## Bos taurus Nuclear autoantigenic sperm protein (NASP) [Q2T9P4]

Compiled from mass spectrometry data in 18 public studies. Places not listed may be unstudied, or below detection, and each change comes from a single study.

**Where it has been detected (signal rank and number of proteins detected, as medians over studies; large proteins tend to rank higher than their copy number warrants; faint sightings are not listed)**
* testis; rank 67 of 4400 (1 study)
* 4-6 cell embryo; rank 72 of 1600 (1 study)
* 8-12 cell embryo; rank 100 of 1600 (1 study)
* embryo; rank 140 of 1700 (1 study)
* blastocyst; rank 170 of 2200 (2 studies)
* MDBK cells; rank 270 of 3100 (1 study)
* MDBK cells (Bos taurus with Caprine alphaherpesvirus 1); rank 290 of 3100 (1 study)
* oocytes; rank 160 of 700 (2 studies, 94 to 220)
* rumen wall; rank 230 of 560 (1 study)
* granulosa cells; rank 780 of 4100 (1 study)
* rumen epithelium; rank 850 of 3000 (1 study)
* cumulus cells; rank 990 of 2100 (1 study)
* corpus luteum; rank 990 of 1700 (1 study)
* arcuate nucleus; rank 1600 of 4300 (1 study)
* anterior pituitary; rank 1700 of 3800 (1 study)
* submandibular gland; rank 1800 of 3100 (1 study)
* kidney; rank 2500 of 5200 (1 study)
* myoblasts; rank 3300 of 4800 (1 study)

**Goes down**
* corpus luteum of German Fleckvieh dairy cows | estrous cycle day 8-12 vs day 5-7 | 1.9-fold (n=8)
* primary bovine myoblast lines derived from skeletal muscle and expanded in culture | conventional differentiation medium vs undifferentiated myoblasts in myoblast medium | 2.8-fold (n=2)

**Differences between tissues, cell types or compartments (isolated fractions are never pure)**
* Bos taurus decellularized extracellular matrix | endometrium vs oviduct | 2.5-fold higher (n=10)